Lipids of gastrocnemius muscle from sedentary adult female F344 rats (reversed-phase LC-MS, positive mode) (1 to 148 of 297)

Gastrocnemius muscle was taken from six-month-old female Fischer 344 rats that served as sedentary controls in an eight-week treadmill endurance training program. The controls were placed on a stationary treadmill on the same schedule as the trained rats. Lipids were extracted from powdered muscle with isopropanol and analysed by untargeted reversed-phase liquid chromatography-mass spectrometry in positive ion mode.

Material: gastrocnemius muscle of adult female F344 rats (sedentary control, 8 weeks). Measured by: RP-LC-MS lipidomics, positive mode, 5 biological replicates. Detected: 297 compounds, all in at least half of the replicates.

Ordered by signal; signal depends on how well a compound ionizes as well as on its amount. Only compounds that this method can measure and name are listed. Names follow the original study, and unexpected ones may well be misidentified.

rank	metabolite
1	PC 36:4
2	PC 34:2
3	PC 38:6
4	Carnitine
5	PC 34:1
6	NAE 18:0
7	PC 38:4
8	PC 38:5
9	PC 36:2
10	TG 52:1
11	TG 16:0_18:1_18:2
12	TG 52:2
13	TG 18:1_18:1_18:2
14	PE O-16:1/22:6
15	TG 16:0_16:1_18:1 or TG 14:0_18:1_18:1
16	TG 16:0_16:0_18:1
17	PE 40:6
18	PC 40:6
19	PC 36:3
20	SM 36:1;O2
21	TG 18:1_18:2_18:2
22	PC 32:0
23	TG 54:2
24	PC O-38:7
25	TG 50:3
26	PE 18:0_20:4
27	PE O-18:1/22:6
28	CAR 2:0
29	TG 54:3
30	PC O-38:6
31	PC 40:7
32	PE 38:6
33	PC 40:5
34	Coenzyme Q9
35	PC 37:4
36	PE O-18:2/22:6
37	TG 16:0_16:0_16:1 or TG 14:0_16:0_18:1
38	PC 36:5
39	PC 32:1
40	PC 36:1
41	PC O-36:5
42	TG 16:0_16:0_16:0 or TG 14:0_16:0_18:0
43	TG 14:0_16:0_18:2 or TG 14:0_16:1_18:1
44	TG 54:6
45	PI 18:0_20:4
46	TG 56:4
47	SM 34:1;O2
48	PE O-18:2/20:4 or PE O-16:1/22:5
49	LPC 18:0
50	Cer 18:1;O2/18:0
51	TG 56:6
52	TG 16:0_18:1_22:4
53	PE 18:0_18:2
54	TG 16:1_18:2_18:2
55	PS 40:6
56	PC 35:2
57	TG 56:3
58	TG 16:0_16:0_18:0
59	TG 54:5
60	TG 54:4
61	PC 38:3
62	PC 34:3
63	PC 34:0
64	CoQ9H2
65	PE 40:8
66	TG 56:7
67	PC O-36:4
68	PC O-34:2
69	PE 16:0_20:4
70	TG 16:0_18:2_20:4
71	PE 40:7
72	PC O-32:1
73	TG 16:1_16:1_18:2
74	PE O-18:1/22:5
75	PC 33:1
76	LPC 16:0
77	PC O-34:1
78	PC O-40:7
79	TG 56:2
80	PE 40:5
81	PC 39:6
82	SM 42:2;O2
83	PC 30:0
84	TG 16:0_18:1_22:6
85	PE O-16:1/20:4
86	PC 37:5
87	SM 42:1;O2
88	NAE 17:0
89	PE 34:2
90	TG 18:0_18:1_22:6
91	TG 54:1
92	PE 18:1_20:4
93	TG 53:3
94	PC 35:1
95	PE O-18:1/20:4
96	TG 14:0_16:0_16:0 or TG 12:0_16:0_18:0
97	TG 53:2
98	TG 52:4
99	TG 48:3
100	TG 12:0_16:0_18:1 or TG 10:0_18:0_18:1 or TG 14:0_16:0_16:1
101	TG 51:2
102	TG 16:0_16:0_22:6
103	TG 58:8
104	PC O-32:0
105	PE 38:5
106	TG 51:3
107	TG 51:1
108	PC 31:0
109	TG 58:6
110	SM 40:1;O2
111	PC 39:5
112	PS 40:5
113	TG 16:0_18:2_22:6
114	TG 49:2
115	PS 18:0_20:4
116	SM 36:2;O2
117	DG 18:0_20:4
118	PC 35:4
119	PE 36:3
120	TG 53:4
121	PE O-18:2/22:5
122	PC 37:6
123	Glycerophosphocholine
124	TG 58:9
125	Cer 18:1;O2/22:0
126	Cer 18:1;O2/24:0
127	PC 40:4
128	TG 15:0_16:0_18:0 or TG 16:0_16:0_17:1 or TG 16:0_16:1_17:0
129	PE O-16:1/18:1 or PE O-18:2/16:0
130	PE O-18:2/18:1
131	PC 32:2
132	TG 18:2_18:2_20:4
133	DG 16:0_18:1
134	PE O-16:1/22:4
135	TG 16:0_16:0_20:0
136	TG 46:2
137	PE O-18:1/18:1
138	PC 37:0
139	DG 16:0_18:0
140	SM 38:1;O2
141	TG 58:5
142	PI 18:0_22:6
143	PC O-40:6
144	TG 18:2_18:2_22:4
145	SM 41:1;O2
146	TG 16:0_18:0_22:6
147	NAE 22:0
148	SM 35:1;O2

Phosphatidylcholines carrying polyunsaturated chains, such as PC 36:4 and PC 38:6, lead the list, alongside free carnitine, which is central to fatty acid transport into muscle mitochondria. Coenzyme Q9, the main ubiquinone in rodents, ranks above coenzyme Q10, and ether-linked PE species with 22:6 chains are also prominent. Triglycerides in whole muscle come partly from intramuscular and interstitial fat, and positive-mode signal reflects how well each class ionizes as well as how much of it is present.